Title: Homo sapiens Dr1-associated corepressor (DRAP1) [Q14919] (entries 1 to 213 of 641)

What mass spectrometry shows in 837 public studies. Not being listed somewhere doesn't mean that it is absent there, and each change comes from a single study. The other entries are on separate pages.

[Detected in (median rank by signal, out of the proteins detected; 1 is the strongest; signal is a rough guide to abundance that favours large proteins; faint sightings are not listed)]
OPM-2 cells — no. 650 of 8100 (1 study)
LPS141 cells — no. 600 of 6600 (1 study)
H1299 cells — no. 650 of 7300 (3 studies, 630 to 1500)
SCC-25 cells — no. 450 of 3300 (1 study)
SCaBER cells — no. 600 of 5400 (1 study)
LP-1 cells — no. 740 of 8100 (1 study)
SK-MEL-2 cells — no. 880 of 6600 (1 study)
DU145 cells — no. 880 of 6200 (2 studies, 680 to 1100)
hematopoietic stem cells — no. 670 of 3500 (1 study)
RC-K8 cells — no. 1100 of 7800 (1 study)
mature monocyte-derived dendritic cells (Homo sapiens with human herpesvirus 1) — no. 740 of 3800 (1 study)
ES-2 cells — no. 840 of 4800 (1 study)
SQ20B cells — no. 690 of 3200 (1 study)
A431 cells — no. 950 of 6200 (4 studies, 220 to 3000)
CD8+ CAR-T cells — no. 990 of 6400 (1 study)
neural stem cells — no. 1100 of 8400 (2 studies, 1000 to 1300)
bone marrow mesenchymal progenitor cells — no. 780 of 3500 (1 study)
Merkel cell carcinoma xenograft tumor (Homo sapiens with Mus musculus) — no. 1500 of 11000 (1 study)
adipose-derived stem cells — no. 820 of 3100 (1 study)
imBMEP-A cells — no. 880 of 3500 (1 study)
BLM cells — no. 1300 of 7700 (1 study)
HEK293A cells — no. 1000 of 4400 (1 study)
SK-MEL-147 cells — no. 1400 of 8000 (1 study)
MO3.13 cells — no. 690 of 2000 (1 study)
melanoma cells — no. 1200 of 6100 (2 studies, 920 to 1500)
pancreatic cancer cells — no. 1200 of 6300 (1 study)
NCI-H292 cells — no. 1200 of 6000 (1 study)
MDA-MB-231-LM2 cells — no. 1200 of 5600 (1 study)
QBI-293 cells — no. 1300 of 7000 (1 study)
JHOC-5 cells — no. 1300 of 6900 (2 studies, 1300 to 1400)
AMO-1 cells — no. 1200 of 5300 (1 study)
induced neurons — no. 1200 of 5900 (5 studies, 980 to 4400)
neurons — no. 1200 of 5800 (1 study)
aortic endothelial cells — no. 1500 of 8600 (1 study)
NALM-6 cells — no. 1500 of 8100 (1 study)
mammary xenograft tumor (Homo sapiens with Mus musculus) — no. 1500 of 8100 (1 study)
induced regulatory T cells — no. 990 of 3500 (1 study)
OVSAHO cells — no. 1200 of 5000 (1 study)
SiHa cells (Homo sapiens with Human papillomavirus type 16) — no. 1100 of 3900 (1 study)
kidney endothelial cells — no. 1600 of 8500 (1 study)
monocyte-derived mature dendritic cells (Homo sapiens with Human alphaherpesvirus 1) — no. 1100 of 3900 (1 study)
myotubes — no. 1200 of 4800 (1 study)
A2780 cells — no. 1500 of 7300 (3 studies, 1300 to 1600)
brain endothelial cells — no. 1600 of 8500 (1 study)
Jurkat cells — no. 1400 of 6500 (15 studies, middle half 1200 to 1800)
lymphoma cell lines — no. 1700 of 9100 (1 study)
HCT-15 cells — no. 1400 of 5900 (2 studies, 630 to 2100)
NCI-H23 cells — no. 1300 of 5400 (2 studies, 980 to 1700)
LNCaP cells — no. 1400 of 6300 (5 studies, 1200 to 2200)
MFM223 and MDA-MB-231 cells — no. 1500 of 6900 (1 study)
HaCaT cells (Homo sapiens with Human alphaherpesvirus 1) — no. 1400 of 5800 (1 study)
ventricular zone — no. 920 of 2600 (1 study)
H460 cells — no. 1300 of 4800 (2 studies, 920 to 1600)
neural progenitor cells — no. 1500 of 6500 (4 studies, 930 to 2800)
cortical plate — no. 930 of 2600 (1 study)
LS180 cells — no. 1900 of 11000 (1 study)
HMy2.C1R cells — no. 1600 of 7700 (1 study)
NT2 cells — no. 1400 of 6100 (2 studies, 1300 to 1600)
H1688 cells — no. 860 of 2200 (1 study)
mobilized peripheral blood CD34+ cells — no. 1700 of 8300 (1 study)
Huh7 xenograft tumor (Homo sapiens with Mus musculus) — no. 1300 of 4400 (1 study)
A431/CCKBR cells — no. 1100 of 3500 (1 study)
MelJuSo cells — no. 1400 of 5000 (2 studies, 920 to 1800)
liver endothelial cells — no. 1800 of 8400 (1 study)
HFFF-TERT fibroblasts (Homo sapiens with human cytomegalovirus) — no. 1700 of 7300 (1 study)
leukemic stem/progenitor cells — no. 1700 of 7800 (1 study)
HEK293 Flp-In cells — no. 1800 of 8400 (1 study)
KBM-7 cells — no. 1700 of 7500 (1 study)
iPSC-derived cardiomyocyte differentiation culture — no. 1300 of 4400 (1 study)
lung endothelial cells — no. 1800 of 8500 (1 study)
lung adenocarcinoma cells — no. 1700 of 7100 (2 studies, 1500 to 1900)
naive T cells — no. 1500 of 5400 (1 study)
stratum corneum — no. 1200 of 3500 (1 study)
SupT1 cells — no. 980 of 2300 (1 study)
VCaP cells — no. 1600 of 6300 (2 studies, 1100 to 2100)
HT-29 cells — no. 1800 of 7500 (5 studies, 1400 to 3200)
SEM cells — no. 1900 of 8100 (1 study)
skin-derived mast cells — no. 1300 of 4100 (1 study)
olfactory mucosa — no. 1200 of 3300 (1 study)
JSQ-3 cells — no. 1200 of 3300 (1 study)
double-positive cells — no. 1600 of 5800 (1 study)
KG-1a cells — no. 1600 of 6000 (1 study)
circulating osteoprogenitor cells — no. 1100 of 2900 (1 study)
mature monocyte-derived dendritic cells — no. 1300 of 3800 (1 study)
LX-2 cells — no. 1800 of 7300 (2 studies, 1200 to 2400)
MV4-11 cells — no. 1700 of 6700 (5 studies, 1000 to 2300)
T cells — no. 1300 of 3900 (6 studies, 870 to 2200)
SH-SY5Y cells — no. 1900 of 7500 (11 studies, middle half 1300 to 2400)
mammary epithelial and breast cancer cell lines — no. 1400 of 4300 (1 study)
SET-2 cells — no. 1700 of 5900 (1 study)
iPSC-derived midbrain progenitor cells — no. 1800 of 6700 (1 study)
endothelial colony forming cells — no. 2000 of 8300 (1 study)
epidermis — no. 1100 of 2600 (1 study)
EBC-1 cells — no. 1500 of 5000 (2 studies, 1100 to 1900)
T47D cells — no. 1600 of 5600 (5 studies, 930 to 3600)
memory T cells — no. 1600 of 5500 (1 study)
NCI-H1975 cells — no. 2000 of 7900 (1 study)
UT-7 cells — no. 1700 of 5900 (1 study)
HaCaT cells — no. 1900 of 7100 (4 studies, 1300 to 2900)
hTERT RPE-1 cells — no. 1900 of 7100 (3 studies, 900 to 3400)
mesenchymal stem cells — no. 1900 of 6900 (2 studies, 1500 to 2200)
blood outgrowth endothelial cells — no. 2100 of 8300 (1 study)
neutrophils — no. 1200 of 2800 (3 studies, 1200 to 1900)
iPSC-derived neurons — no. 1800 of 6600 (5 studies, 770 to 2300)
AC16 cells — no. 1800 of 6500 (2 studies, 1300 to 2300)
prostate cancer cells — no. 2100 of 8400 (2 studies, 1500 to 2700)
Flp-In 293 cells — no. 2000 of 7700 (1 study)
VL-17A cells — no. 1800 of 6100 (1 study)
cardiac endothelial cells — no. 2100 of 8400 (1 study)
B cells — no. 1600 of 4900 (2 studies, 1500 to 1600)
PC-3 cells — no. 1900 of 6600 (8 studies, middle half 1200 to 2800)
1321N1 cells — no. 2400 of 11000 (1 study)
jejunal enteroids — no. 1900 of 6700 (1 study)
fibroblasts (Homo sapiens with Murine respirovirus) — no. 2000 of 7300 (1 study)
KURAMOCHI cells — no. 1600 of 5100 (1 study)
HMEC-1 cells — no. 1300 of 3300 (1 study)
lung — no. 2200 of 8800 (3 studies, 2100 to 3900)
activated CD4+ T cells — no. 1400 of 3400 (1 study)
foreskin fibroblasts — no. 1600 of 4900 (2 studies, 1300 to 2000)
iPSC-derived midbrain dopaminergic neurons — no. 2000 of 6800 (2 studies, 820 to 3100)
HPB-ALL cells — no. 1300 of 3200 (1 study)
BE(2)-C cells — no. 2000 of 7400 (1 study)
fibroblasts — no. 2000 of 6800 (5 studies, 1100 to 4500)
MEG-01 cells — no. 2000 of 7300 (2 studies, 1900 to 2100)
CD8+ T cell clones — no. 1300 of 2800 (1 study)
HUVEC-CS cells — no. 1900 of 5900 (1 study)
MDA-MB-468 cells — no. 2000 of 6700 (3 studies, 1500 to 3100)
SW620 cells — no. 2000 of 6700 (4 studies, 1200 to 3800)
HEL cells — no. 1800 of 5500 (1 study)
HEK293 cells — no. 2000 of 6400 (39 studies, middle half 1200 to 2400)
trophectoderm-like cells — no. 2300 of 8600 (1 study)
KG-1 cells — no. 1900 of 6000 (1 study)
soleus muscle — no. 1900 of 5800 (1 study)
monocyte-derived mature dendritic cells (Homo sapiens with Human alphaherpesvirus 2) — no. 1500 of 3900 (1 study)
MDA-MB-231 cells — no. 1700 of 4700 (31 studies, middle half 1300 to 2200)
K562 cells — no. 1900 of 5900 (23 studies, middle half 1400 to 2400)
embryoid bodies — no. 2100 of 7200 (1 study)
HLE-B3 cells — no. 1700 of 4600 (1 study)
MDA-MB-436 cells — no. 1000 of 1600 (1 study)
MM.1S cells — no. 1900 of 5900 (7 studies, 890 to 2300)
liver metastasis — no. 2100 of 7000 (1 study)
dentate gyrus — no. 1800 of 4900 (1 study)
medulloblastoma tumor — no. 2300 of 8300 (1 study)
pancreatic stellate cells — no. 1600 of 4200 (1 study)
MCF10A cells — no. 2000 of 6300 (7 studies, 1700 to 2900)
K029A cells — no. 2100 of 6600 (1 study)
SaOS-2 cells — no. 2100 of 7000 (1 study)
kidney organoids — no. 1600 of 3800 (2 studies, 1000 to 2100)
telencephalic organoids — no. 2000 of 5900 (1 study)
Panc-1 cells — no. 2100 of 6600 (5 studies, 1500 to 2700)
IMR-90 cells — no. 2200 of 7500 (1 study)
monocyte-derived mature dendritic cells — no. 1600 of 3900 (1 study)
Ramos cells — no. 1900 of 5500 (4 studies, 1300 to 3300)
HL-60 cells — no. 1900 of 5500 (4 studies, 590 to 2800)
NCI-H2030 cells — no. 2000 of 5600 (2 studies, 1800 to 2100)
PANC-1 and stellate cell co-culture — no. 1200 of 2000 (1 study)
22Rv1 cells — no. 1900 of 5200 (7 studies, 1100 to 4900)
MOLT-4 cells — no. 2000 of 5600 (2 studies)
RKO cells — no. 2000 of 5600 (8 studies, middle half 1600 to 2300)
OCI-AML3 cells — no. 1700 of 4300 (3 studies, 1500 to 2700)
urothelial cells (Homo sapiens with BK polyomavirus) — no. 2300 of 7500 (1 study)
LOUCY cells — no. 1600 of 3600 (1 study)
ME-1 cells — no. 2000 of 5800 (1 study)
iPSC-derived dopaminergic neurons — no. 2500 of 8800 (1 study)
BJ-5ta cells — no. 2100 of 6400 (1 study)
epidermis of skin equivalent — no. 1600 of 3700 (1 study)
urothelial cells — no. 2300 of 7500 (1 study)
BEAS-2B cells — no. 1900 of 5100 (2 studies, 1700 to 2100)
LM2 cells — no. 2300 of 7400 (1 study)
143B cells — no. 1800 of 4500 (1 study)
bone marrow — no. 1700 of 3800 (2 studies, 1200 to 2200)
MKL-1 cells (Homo sapiens with Merkel cell polyomavirus) — no. 1700 of 3900 (1 study)
ABC-1 cells — no. 1600 of 3300 (1 study)
SK-N-BE(2)-C cells — no. 1900 of 4700 (1 study)
RPE1 cells — no. 1700 of 3800 (4 studies, 860 to 3600)
bladder cancer cell lines — no. 1900 of 4900 (1 study)
HEK293T cells — no. 2000 of 5500 (42 studies, middle half 1500 to 2600)
AML cells — no. 2100 of 6000 (3 studies, 820 to 2700)
SK-OV-3 cells — no. 1900 of 4800 (3 studies, 1900 to 2600)
stem cell-derived islets — no. 1900 of 4700 (1 study)
MOLM-13 cells — no. 2100 of 5800 (3 studies, 910 to 2900)
CaOV3 cells — no. 2000 of 5000 (1 study)
RERF-LC-KJ cells — no. 1600 of 3300 (1 study)
T24 cells — no. 2400 of 7700 (2 studies, 1300 to 3600)
induced pluripotent stem cells — no. 2400 of 7300 (13 studies, middle half 1600 to 2500)
pancreatic islets — no. 2300 of 6900 (1 study)
iPSC-derived cortical neurons — no. 2000 of 5500 (2 studies, 1400 to 2700)
jejunal mucosa — no. 2200 of 6400 (1 study)
HT-1080 cells — no. 2000 of 5000 (5 studies, 1400 to 3500)
A1847 cells — no. 1800 of 4400 (1 study)
HAP1 cells — no. 2400 of 7100 (10 studies, middle half 1900 to 2900)
KARPAS-45 cells — no. 1600 of 3400 (1 study)
colorectal adenoma — no. 2000 of 5200 (2 studies, 2000 to 2100)
HepG2 cells — no. 2400 of 7200 (15 studies, middle half 1900 to 3300)
thymus — no. 1600 of 3100 (1 study)
iPSC-derived macrophages — no. 2100 of 5300 (3 studies, 1600 to 3300)
choroid plexus organoids — no. 2200 of 6300 (1 study)
EGI-1 cells — no. 2200 of 5800 (1 study)
RS4;11 cells — no. 2200 of 5800 (1 study)
A375 cells — no. 2200 of 6000 (13 studies, middle half 1900 to 2700)
NCI-H838 cells — no. 1600 of 3100 (1 study)
PeTa cells — no. 1700 of 3700 (1 study)
THP-1 macrophages — no. 2000 of 4800 (8 studies, middle half 1700 to 2100)
THP-1 cells — no. 2000 of 5100 (15 studies, middle half 1600 to 2400)
NCI-H660 cells — no. 2800 of 9500 (1 study)
EOL-1 cells — no. 2200 of 5900 (1 study)
NIH:OVCAR-3 cells — no. 2000 of 4900 (1 study)
KM12SM cells — no. 2300 of 6700 (1 study)
HEL92.1.7 cells — no. 2200 of 5800 (1 study)
chronic lymphocytic leukemia cells — no. 1700 of 3600 (2 studies, 1600 to 1800)
ERα-CALUX cells — no. 2000 of 4700 (1 study)
bone marrow leukemic blasts — no. 1300 of 2200 (1 study)
conventional CD4+ T cells — no. 1600 of 3000 (1 study)